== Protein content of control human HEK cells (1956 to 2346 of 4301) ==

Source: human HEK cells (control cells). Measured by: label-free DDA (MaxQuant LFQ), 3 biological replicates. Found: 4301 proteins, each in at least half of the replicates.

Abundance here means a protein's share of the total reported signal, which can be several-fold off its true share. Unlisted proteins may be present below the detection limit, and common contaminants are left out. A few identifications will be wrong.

gene name	name	share (ppm)	detected in
TMX3	Protein disulfide-isomerase TMX3	87	3/3
ERMP1	Endoplasmic reticulum metallopeptidase 1	87	3/3
ANKZF1	tRNA endonuclease ANKZF1	87	3/3
SPAG9	C-Jun-amino-terminal kinase-interacting protein 4	87	3/3
MRPL24	Large ribosomal subunit protein uL24m	87	3/3
MAIP1	m-AAA protease-interacting protein 1, mitochondrial	87	3/3
NRBP1	Nuclear receptor-binding protein	87	3/3
NUCB1	Nucleobindin-1	87	3/3
LAMTOR3	Ragulator complex protein LAMTOR3	86	3/3
TRNT1	CCA tRNA nucleotidyltransferase 1, mitochondrial	86	3/3
PRCC	Proline-rich protein PRCC	86	3/3
KIF2C	Kinesin-like protein KIF2C	86	3/3
UBE2S	Ubiquitin-conjugating enzyme E2 S	86	3/3
GTF2F2	General transcription factor IIF subunit 2	86	3/3
SDF4	45 kDa calcium-binding protein	86	3/3
TMOD3	Tropomodulin-3	86	3/3
NDUFB8	NADH dehydrogenase [ubiquinone] 1 beta subcomplex subunit 8, mitochondrial	86	3/3
DR1	Protein Dr1	86	3/3
COPG2	Coatomer subunit gamma-2	86	3/3
LACTB2	Endoribonuclease LACTB2	86	3/3
TUBB6	Tubulin beta-6 chain	86	3/3
OGFR	Opioid growth factor receptor	86	3/3
SLK	STE20-like serine/threonine-protein kinase	86	3/3
GAA	Lysosomal alpha-glucosidase	86	3/3
MINPP1	Multiple inositol polyphosphate phosphatase 1	85	3/3
WDR6	tRNA (34-2'-O)-methyltransferase regulator WDR6	85	3/3
NOP14	Nucleolar protein 14	85	3/3
GOSR1	Golgi SNAP receptor complex member 1	85	3/3
TFB1M	Dimethyladenosine transferase 1, mitochondrial	85	3/3
REXO4	RNA exonuclease 4	85	3/3
ZNRD2	Protein ZNRD2	85	3/3
UTP14A	U3 small nucleolar RNA-associated protein 14 homolog A	85	3/3
SNAPIN	SNARE-associated protein Snapin	85	3/3
CRK	Adapter molecule crk	85	3/3
SMARCB1	SWI/SNF-related matrix-associated actin-dependent regulator of chromatin subfamily B member 1	85	3/3
ARPC1B	Actin-related protein 2/3 complex subunit 1B	85	3/3
ABCF2	ATP-binding cassette sub-family F member 2	85	3/3
ERG28	Ergosterol biosynthetic protein 28 homolog	85	3/3
BCAT1	Branched-chain-amino-acid aminotransferase, cytosolic	85	3/3
HDDC3	Guanosine-3',5'-bis(diphosphate) 3'-pyrophosphohydrolase MESH1	85	3/3
ACAD11	Acyl-CoA dehydrogenase family member 11	85	3/3
STIM1	Stromal interaction molecule 1	85	3/3
CLINT1	Clathrin interactor 1	85	3/3
ACIN1	Apoptotic chromatin condensation inducer in the nucleus	85	3/3
ABCB7	Iron-sulfur clusters transporter ABCB7, mitochondrial	85	3/3
LANCL1	Glutathione S-transferase LANCL1	85	3/3
ZC3H4	Zinc finger CCCH domain-containing protein 4	85	3/3
SNX12	Sorting nexin-12	85	3/3
MRPL58	Large ribosomal subunit protein mL62	84	3/3
OXCT1	Succinyl-CoA:3-ketoacid coenzyme A transferase 1, mitochondrial	84	3/3
CNDP2	Cytosolic non-specific dipeptidase	84	3/3
FBXO22	F-box only protein 22	84	3/3
GLDC	Glycine dehydrogenase (decarboxylating), mitochondrial	84	3/3
PNN	Pinin	84	3/3
UBE2T	Ubiquitin-conjugating enzyme E2 T	84	3/3
TRIM33	E3 ubiquitin-protein ligase TRIM33	84	3/3
ACOX3	Peroxisomal acyl-coenzyme A oxidase 3	84	3/3
PTPN1	Tyrosine-protein phosphatase non-receptor type 1	84	3/3
LYRM7	Complex III assembly factor LYRM7	84	3/3
PLCG1	1-phosphatidylinositol 4,5-bisphosphate phosphodiesterase gamma-1	84	3/3
ANKFY1	Rabankyrin-5	84	3/3
STRN	Striatin	84	3/3
ARPC5L	Actin-related protein 2/3 complex subunit 5-like protein	84	3/3
POGLUT3	Protein O-glucosyltransferase 3	84	3/3
NDRG3	Protein NDRG3	84	3/3
FAIM	Fas apoptotic inhibitory molecule 1	83	3/3
GPX8	Probable glutathione peroxidase 8	83	3/3
UGP2	UTP--glucose-1-phosphate uridylyltransferase	83	3/3
PLOD2	Procollagen-lysine,2-oxoglutarate 5-dioxygenase 2	83	3/3
SEC23IP	SEC23-interacting protein	83	3/3
ERLIN1	Erlin-1	83	3/3
GNPDA1	Glucosamine-6-phosphate deaminase 1	83	3/3
FTSJ3	pre-rRNA 2'-O-ribose RNA methyltransferase FTSJ3	83	3/3
SEC62	Translocation protein SEC62	83	3/3
NLN	Neurolysin, mitochondrial	83	3/3
NDUFC2/NDUFC2-KCTD14	NADH dehydrogenase [ubiquinone] 1 subunit C2	83	3/3
WDR43	WD repeat-containing protein 43	83	3/3
AP2M1	AP-2 complex subunit mu	83	3/3
GIPC1	PDZ domain-containing protein GIPC1	83	3/3
EIF2B3	Translation initiation factor eIF2B subunit gamma	83	3/3
TMX2	Thioredoxin-related transmembrane protein 2	82	3/3
CPSF7	Cleavage and polyadenylation specificity factor subunit 7	82	3/3
LSS	Lanosterol synthase	82	3/3
AP2B1	AP-2 complex subunit beta	82	3/3
ASAH1	Acid ceramidase	82	3/3
AFDN	Afadin	82	3/3
EML4	Echinoderm microtubule-associated protein-like 4	82	3/3
KPNA1	Importin subunit alpha-5	82	3/3
ABT1	Activator of basal transcription 1	82	3/3
HMOX2	Heme oxygenase 2	82	3/3
DNAAF5	Dynein axonemal assembly factor 5	82	3/3
DCPS	m7GpppX diphosphatase	82	3/3
CPSF2	Cleavage and polyadenylation specificity factor subunit 2	82	3/3
MFN1	Mitofusin-1	81	3/3
NDUFB6	NADH dehydrogenase [ubiquinone] 1 beta subcomplex subunit 6	81	3/3
NOL6	Nucleolar protein 6	81	3/3
CHCHD4	Mitochondrial intermembrane space import and assembly protein 40	81	3/3
COPS7B	COP9 signalosome complex subunit 7b	81	3/3
PSMG1	Proteasome assembly chaperone 1	81	3/3
NMD3	60S ribosomal export protein NMD3	81	3/3
IDI1	Isopentenyl-diphosphate Delta-isomerase 1	81	3/3
BACC1	BPTF-associated chromatin complex component 1	81	3/3
VAMP8	Vesicle-associated membrane protein 8	81	3/3
CAPN1	Calpain-1 catalytic subunit	81	3/3
DRG2	Developmentally-regulated GTP-binding protein 2	81	3/3
ALG5	Dolichyl-phosphate beta-glucosyltransferase	81	3/3
EIF4EBP1	Eukaryotic translation initiation factor 4E-binding protein 1	81	3/3
EXOSC7	Exosome complex component RRP42	80	3/3
PPP6C	Serine/threonine-protein phosphatase 6 catalytic subunit	80	3/3
SAP30BP	SAP30-binding protein	80	3/3
PALS2	Protein PALS2	80	3/3
PEG10	Retrotransposon-derived protein PEG10	80	3/3
HNRNPLL	Heterogeneous nuclear ribonucleoprotein L-like	80	3/3
NDUFA2	NADH dehydrogenase [ubiquinone] 1 alpha subcomplex subunit 2	80	3/3
USP10	Ubiquitin carboxyl-terminal hydrolase 10	80	3/3
MECR	Enoyl-[acyl-carrier-protein] reductase, mitochondrial	80	3/3
FLOT2	Flotillin-2	80	3/3
CEBPZ	CCAAT/enhancer-binding protein zeta	80	3/3
PMVK	Phosphomevalonate kinase	80	3/3
NCDN	Neurochondrin	80	3/3
NTMT1	N-terminal Xaa-Pro-Lys N-methyltransferase 1	80	3/3
TBC1D15	TBC1 domain family member 15	80	3/3
LSM12	Protein LSM12	80	3/3
MIPEP	Mitochondrial intermediate peptidase	80	3/3
TMEM97	Sigma intracellular receptor 2	80	3/3
NCBP2	Nuclear cap-binding protein subunit 2	80	3/3
MRPL47	Large ribosomal subunit protein uL29m	80	3/3
MRPL28	Large ribosomal subunit protein bL28m	80	3/3
TRABD	TraB domain-containing protein	79	3/3
STRBP	Spermatid perinuclear RNA-binding protein	79	3/3
PRRC2C	Protein PRRC2C	79	3/3
RNF40	E3 ubiquitin-protein ligase BRE1B	79	3/3
MTA1	Metastasis-associated protein MTA1	79	3/3
MYL12A/MYL12B	Myosin regulatory light chain 12A	79	3/3
NIF3L1	NIF3-like protein 1	79	3/3
RNF126	E3 ubiquitin-protein ligase RNF126	79	3/3
PARN	Poly(A)-specific ribonuclease PARN	79	3/3
ALG8	Dolichyl pyrophosphate Glc1Man9GlcNAc2 alpha-1,3-glucosyltransferase	79	3/3
SLC2A1	Solute carrier family 2, facilitated glucose transporter member 1	79	3/3
MT-ATP8	ATP synthase F(0) complex subunit 8	79	3/3
PPM1F	Protein phosphatase 1F	79	3/3
DIDO1	Death-inducer obliterator 1	79	3/3
HMGN1	Non-histone chromosomal protein HMG-14	79	3/3
GTF3C5	General transcription factor 3C polypeptide 5	79	3/3
RPP30	Ribonuclease P protein subunit p30	79	3/3
FANCD2	Fanconi anemia group D2 protein	79	3/3
IBA57	Iron-sulfur cluster assembly factor IBA57, mitochondrial	79	3/3
EXOSC5	Exosome complex component RRP46	79	3/3
GAPVD1	GTPase-activating protein and VPS9 domain-containing protein 1	79	3/3
CTNNBL1	Beta-catenin-like protein 1	79	3/3
PODXL	Podocalyxin	79	3/3
MMUT	Methylmalonyl-CoA mutase, mitochondrial	79	3/3
TWF1	Twinfilin-1	79	3/3
H1-1	Histone H1.1	78	3/3
TBC1D4	TBC1 domain family member 4	78	3/3
PPP6R3	Serine/threonine-protein phosphatase 6 regulatory subunit 3	78	3/3
P4HA1	Prolyl 4-hydroxylase subunit alpha-1	78	3/3
DCUN1D1	DCN1-like protein 1	78	3/3
PRIM1	DNA primase small subunit	78	3/3
METAP2	Methionine aminopeptidase 2	78	3/3
PRXL2A	Peroxiredoxin-like 2A	78	3/3
MXRA7	Matrix-remodeling-associated protein 7	78	2/3
SERPINB6	Serpin B6	78	3/3
MTCH1	Mitochondrial carrier homolog 1	78	3/3
CMSS1	Protein CMSS1	78	3/3
NCAPG	Condensin complex subunit 3	78	3/3
SMARCE1	SWI/SNF-related matrix-associated actin-dependent regulator of chromatin subfamily E member 1	78	3/3
SUN2	SUN domain-containing protein 2	78	3/3
NIFK	MKI67 FHA domain-interacting nucleolar phosphoprotein	78	3/3
MACF1	Microtubule-actin cross-linking factor 1, isoforms 1/2/3/4/5	78	3/3
MRPL9	Large ribosomal subunit protein bL9m	77	3/3
NUCKS1	Nuclear ubiquitous casein and cyclin-dependent kinase substrate 1	77	3/3
COQ9	Ubiquinone biosynthesis protein COQ9, mitochondrial	77	3/3
ZC3HAV1	Zinc finger CCCH-type antiviral protein 1	77	3/3
ACO1	Cytoplasmic aconitate hydratase	77	3/3
ETHE1	Persulfide dioxygenase ETHE1, mitochondrial	77	3/3
SNX9	Sorting nexin-9	77	3/3
UBE2G2	Ubiquitin-conjugating enzyme E2 G2	77	3/3
PIGS	GPI-anchor transamidase component PIGS	77	3/3
PTDSS1	Phosphatidylserine synthase 1	77	3/3
RBM28	RNA-binding protein 28	77	3/3
PTER	N-acetyltaurine hydrolase	77	3/3
SMARCD2	SWI/SNF-related matrix-associated actin-dependent regulator of chromatin subfamily D member 2	77	3/3
STOM	Stomatin	77	3/3
CYFIP2	Cytoplasmic FMR1-interacting protein 2	77	3/3
HSPA14	Heat shock 70 kDa protein 14	77	3/3
ASF1B	Histone chaperone ASF1B	77	3/3
POLR2A	DNA-directed RNA polymerase II subunit RPB1	77	3/3
NUP50	Nuclear pore complex protein Nup50	77	3/3
FADD	FAS-associated death domain protein	77	3/3
GALM	Galactose mutarotase	77	3/3
PRPS2	Ribose-phosphate pyrophosphokinase 2	76	3/3
LIG1	DNA ligase 1	76	3/3
ALG6	Dolichyl pyrophosphate Man9GlcNAc2 alpha-1,3-glucosyltransferase	76	2/3
NDUFB4	NADH dehydrogenase [ubiquinone] 1 beta subcomplex subunit 4	76	3/3
HELLS	Lymphoid-specific helicase	76	3/3
RRM2	Ribonucleoside-diphosphate reductase subunit M2	76	3/3
CHCHD6	MICOS complex subunit MIC25	76	3/3
CTH	Cystathionine gamma-lyase	76	3/3
CHMP4B	Charged multivesicular body protein 4b	76	3/3
GNB4	Guanine nucleotide-binding protein subunit beta-4	76	3/3
GSTZ1	Maleylacetoacetate isomerase	76	3/3
MRPL22	Large ribosomal subunit protein uL22m	76	3/3
NDUFB1	NADH dehydrogenase [ubiquinone] 1 beta subcomplex subunit 1	76	3/3
MYL3/MYL1	Myosin light chain 3	76	3/3
VPS26A	Vacuolar protein sorting-associated protein 26A	76	3/3
AKAP1	A-kinase anchor protein 1, mitochondrial	76	3/3
UBQLN2	Ubiquilin-2	76	3/3
CCDC43	Coiled-coil domain-containing protein 43	75	3/3
DBR1	Lariat debranching enzyme	75	3/3
DDX42	ATP-dependent RNA helicase DDX42	75	3/3
CARS2	Probable cysteine--tRNA ligase, mitochondrial	75	3/3
HEATR3	HEAT repeat-containing protein 3	75	3/3
TRA2A	Transformer-2 protein homolog alpha	75	3/3
NTPCR	Cancer-related nucleoside-triphosphatase	75	3/3
CALD1	Caldesmon	75	3/3
MZT2B/MZT2A	Mitotic-spindle organizing protein 2B	75	3/3
CMAS	N-acylneuraminate cytidylyltransferase	75	3/3
PPP1R8	Nuclear inhibitor of protein phosphatase 1	75	3/3
MIA3	Transport and Golgi organization protein 1 homolog	75	3/3
EIF2A	Eukaryotic translation initiation factor 2A	75	3/3
AK6	Adenylate kinase isoenzyme 6	75	3/3
BPHL	Serine hydrolase BPHL	74	3/3
ABHD14B	Putative protein-lysine deacylase ABHD14B	74	3/3
PEX11B	Peroxisomal membrane protein 11B	74	3/3
POLD3	DNA polymerase delta subunit 3	74	3/3
SUGP2	SURP and G-patch domain-containing protein 2	74	3/3
SDR39U1	Epimerase family protein SDR39U1	74	3/3
MCMBP	Mini-chromosome maintenance complex-binding protein	74	3/3
WDHD1	WD repeat and HMG-box DNA-binding protein 1	74	3/3
FAHD1	Oxaloacetate tautomerase FAHD1, mitochondrial	74	3/3
NUP160	Nuclear pore complex protein Nup160	74	3/3
GNA11	Guanine nucleotide-binding protein subunit alpha-11	74	3/3
GTPBP1	GTP-binding protein 1	74	3/3
SCAMP1	Secretory carrier-associated membrane protein 1	74	3/3
NDC1	Nucleoporin NDC1	74	3/3
MAGT1	Dolichyl-diphosphooligosaccharide--protein glycosyltransferase subunit MAGT1	74	3/3
ATAD1	Outer mitochondrial transmembrane helix translocase	74	3/3
FLNC	Filamin-C	74	3/3
CNP	2',3'-cyclic-nucleotide 3'-phosphodiesterase	74	3/3
NPLOC4	Nuclear protein localization protein 4 homolog	74	3/3
CCDC6	Coiled-coil domain-containing protein 6	73	3/3
CIAPIN1	Anamorsin	73	3/3
CNOT9	CCR4-NOT transcription complex subunit 9	73	3/3
MCRIP1	Mapk-regulated corepressor-interacting protein 1	73	3/3
RNASEH2B	Ribonuclease H2 subunit B	73	3/3
NT5DC2	5'-nucleotidase domain-containing protein 2	73	3/3
TOE1	Target of EGR1 protein 1	73	3/3
CPSF1	Cleavage and polyadenylation specificity factor subunit 1	73	3/3
SMN1	Survival motor neuron protein	73	3/3
FKBP9	Peptidyl-prolyl cis-trans isomerase FKBP9	73	3/3
BCL2L13	Bcl-2-like protein 13	73	3/3
SLC30A7	Zinc transporter 7	73	3/3
UFSP2	Ufm1-specific protease 2	73	3/3
NDUFB11	NADH dehydrogenase [ubiquinone] 1 beta subcomplex subunit 11, mitochondrial	73	3/3
TBC1D13	TBC1 domain family member 13	73	3/3
RCL1	RNA 3'-terminal phosphate cyclase-like protein	73	3/3
BABAM2	BRISC and BRCA1-A complex member 2	73	3/3
SLTM	SAFB-like transcription modulator	73	3/3
SMAD5/SMAD1	Mothers against decapentaplegic homolog 5	73	3/3
PAPOLA	Poly(A) polymerase alpha	73	3/3
GIGYF2	GRB10-interacting GYF protein 2	73	3/3
RIOX2	Ribosomal oxygenase 2	73	3/3
EDC3	Enhancer of mRNA-decapping protein 3	72	3/3
SUPV3L1	ATP-dependent RNA helicase SUPV3L1, mitochondrial	72	3/3
MICOS13	MICOS complex subunit MIC13	72	3/3
OGA	Protein O-GlcNAcase	72	3/3
IWS1	Protein IWS1 homolog	72	3/3
ATP6V1C1	V-type proton ATPase subunit C 1	72	3/3
PKN2	Serine/threonine-protein kinase N2	72	3/3
IFI30	Gamma-interferon-inducible lysosomal thiol reductase	72	3/3
UBE2C	Ubiquitin-conjugating enzyme E2 C	72	3/3
PLOD3	Multifunctional procollagen lysine hydroxylase and glycosyltransferase LH3	72	3/3
PROCR	Endothelial protein C receptor	72	3/3
RPAP3	RNA polymerase II-associated protein 3	72	3/3
MRPL55	Large ribosomal subunit protein mL55	72	3/3
ATL2	Atlastin-2	72	3/3
KDM1A	Lysine-specific histone demethylase 1A	72	3/3
GNAI1	Guanine nucleotide-binding protein G(i) subunit alpha-1	72	3/3
COMMD1	COMM domain-containing protein 1	72	3/3
BMS1	Ribosome biogenesis protein BMS1 homolog	72	3/3
NUP133	Nuclear pore complex protein Nup133	72	3/3
TP53RK	EKC/KEOPS complex subunit TP53RK	72	3/3
GM2A	Ganglioside GM2 activator	71	3/3
PBK	Lymphokine-activated killer T-cell-originated protein kinase	71	3/3
EMC4	ER membrane protein complex subunit 4	71	3/3
NCSTN	Nicastrin	71	3/3
POLR2I	DNA-directed RNA polymerase II subunit RPB9	71	3/3
MARCHF5	E3 ubiquitin-protein ligase MARCHF5	71	3/3
TIA1	Cytotoxic granule associated RNA binding protein TIA1	71	3/3
MRPL38	Large ribosomal subunit protein mL38	71	3/3
KDSR	3-ketodihydrosphingosine reductase	71	3/3
TAMM41	Phosphatidate cytidylyltransferase, mitochondrial	71	3/3
CSNK2A2	Casein kinase II subunit alpha'	71	3/3
PRAF2	PRA1 family protein 2	71	3/3
DOLPP1	Dolichyldiphosphatase 1	71	3/3
RPRD1A	Regulation of nuclear pre-mRNA domain-containing protein 1A	71	3/3
OGT	UDP-N-acetylglucosamine--peptide N-acetylglucosaminyltransferase 110 kDa subunit	71	3/3
NELFA	Negative elongation factor A	71	3/3
C9orf78	Splicing factor C9orf78	71	3/3
THYN1	Thymocyte nuclear protein 1	71	3/3
SSU72	RNA polymerase II subunit A C-terminal domain phosphatase SSU72	71	3/3
DHFR	Dihydrofolate reductase	71	3/3
MAP1B	Microtubule-associated protein 1B	71	3/3
LRP1	Prolow-density lipoprotein receptor-related protein 1	71	3/3
PPP1R2/PPP1R2B	Protein phosphatase inhibitor 2	71	3/3
LNPK	Endoplasmic reticulum junction formation protein lunapark	71	3/3
MDC1	Mediator of DNA damage checkpoint protein 1	71	3/3
HCCS	Holocytochrome c-type synthase	70	3/3
GMFB	Glia maturation factor beta	70	3/3
UTP3	Something about silencing protein 10	70	3/3
AP3S1	AP-3 complex subunit sigma-1	70	3/3
MRPL54	Large ribosomal subunit protein mL54	70	3/3
RPL7L1	Ribosomal protein uL30-like	70	3/3
SEPTIN8	Septin-8	70	3/3
SLC7A1	High affinity cationic amino acid transporter 1	70	3/3
DCAKD	Dephospho-CoA kinase domain-containing protein	70	3/3
RNF2	E3 ubiquitin-protein ligase RING2	70	3/3
P4HA2	Prolyl 4-hydroxylase subunit alpha-2	70	3/3
HSD17B11	Estradiol 17-beta-dehydrogenase 11	70	3/3
MOV10	Helicase MOV-10	70	3/3
POLR1F	DNA-directed RNA polymerase I subunit RPA43	70	3/3
AARS2	Alanine--tRNA ligase, mitochondrial	70	3/3
CTCF	Transcriptional repressor CTCF	70	3/3
RMND1	Required for meiotic nuclear division protein 1 homolog	69	3/3
PEX14	Peroxisomal membrane protein PEX14	69	3/3
DIMT1	Dimethyladenosine transferase	69	3/3
FNDC3A	Fibronectin type-III domain-containing protein 3A	69	3/3
COX11	Cytochrome c oxidase assembly protein COX11, mitochondrial	69	3/3
MRPL18	Large ribosomal subunit protein uL18m	69	3/3
PPIG	Peptidyl-prolyl cis-trans isomerase G	69	3/3
ARG2	Arginase-2, mitochondrial	69	3/3
PICALM	Phosphatidylinositol-binding clathrin assembly protein	69	3/3
YRDC	Threonylcarbamoyl-AMP synthase	69	3/3
IMPA1	Inositol monophosphatase 1	69	3/3
PLS1	Plastin-1	69	3/3
WARS2	Tryptophan--tRNA ligase, mitochondrial	69	3/3
UFL1	E3 UFM1-protein ligase 1	69	3/3
TMEM70	Transmembrane protein 70, mitochondrial	69	3/3
KLC1	Kinesin light chain 1	69	3/3
METTL1	tRNA (guanine-N(7)-)-methyltransferase	69	3/3
PPP1R10	Serine/threonine-protein phosphatase 1 regulatory subunit 10	69	3/3
SFXN4	Sideroflexin-4	69	3/3
PCYT1A	Choline-phosphate cytidylyltransferase A	69	3/3
SURF6	Surfeit locus protein 6	69	3/3
ARMCX3	Armadillo repeat-containing X-linked protein 3	69	3/3
SCYL1	N-terminal kinase-like protein	69	3/3
PRPF38A	Pre-mRNA-splicing factor 38A	68	3/3
USP15	Ubiquitin carboxyl-terminal hydrolase 15	68	3/3
RTF1	RNA polymerase-associated protein RTF1 homolog	68	3/3
MRPL2	Large ribosomal subunit protein uL2m	68	3/3
LASP1	LIM and SH3 domain protein 1	68	3/3
POLR2D	DNA-directed RNA polymerase II subunit RPB4	68	3/3
ANK3	Ankyrin-3	68	3/3
STAM	Signal transducing adapter molecule 1	68	3/3
GATAD2B	Transcriptional repressor p66-beta	68	3/3
EMC10	ER membrane protein complex subunit 10	68	3/3
RBM22	Pre-mRNA-splicing factor RBM22	68	3/3
ATG13	Autophagy-related protein 13	68	2/3
DHRS7B	Dehydrogenase/reductase SDR family member 7B	68	3/3
UBE2Z	Ubiquitin-conjugating enzyme E2 Z	68	3/3
NDUFA12	NADH dehydrogenase [ubiquinone] 1 alpha subcomplex subunit 12	68	3/3
INIP	SOSS complex subunit C	68	3/3
PRC1	Protein regulator of cytokinesis 1	68	3/3
ADD2	Beta-adducin	68	3/3
SART1	U4/U6.U5 tri-snRNP-associated protein 1	68	3/3
THOC6	THO complex subunit 6	68	3/3
UCK2	Uridine-cytidine kinase 2	68	3/3
CDC27	Cell division cycle protein 27 homolog	68	3/3
TIMMDC1	Complex I assembly factor TIMMDC1, mitochondrial	68	3/3
CLPTM1	Putative lipid scramblase CLPTM1	68	3/3
OSGEP	tRNA N6-adenosine threonylcarbamoyltransferase	68	3/3
CDK12	Cyclin-dependent kinase 12	67	3/3
PDS5B	Sister chromatid cohesion protein PDS5 homolog B	67	3/3
GSK3A	Glycogen synthase kinase-3 alpha	67	3/3
WTAP	Pre-mRNA-splicing regulator WTAP	67	3/3
FTO	Alpha-ketoglutarate-dependent dioxygenase FTO	67	3/3
ASS1	Argininosuccinate synthase	67	3/3
LRRC41	Leucine-rich repeat-containing protein 41	67	3/3
URB1	Nucleolar pre-ribosomal-associated protein 1	67	3/3
SPART	Spartin	67	3/3
NHLRC2	NHL repeat-containing protein 2	67	3/3
CEP164	Centrosomal protein of 164 kDa	67	3/3
GON7	EKC/KEOPS complex subunit GON7	67	2/3
TMEM214	Transmembrane protein 214	67	3/3
SURF2	Surfeit locus protein 2	67	3/3
ATG3	Ubiquitin-like-conjugating enzyme ATG3	67	3/3
MPHOSPH10	U3 small nucleolar ribonucleoprotein protein MPP10	67	3/3
UTRN	Utrophin	67	3/3
EMC3	ER membrane protein complex subunit 3	67	3/3
NOP16	Nucleolar protein 16	67	3/3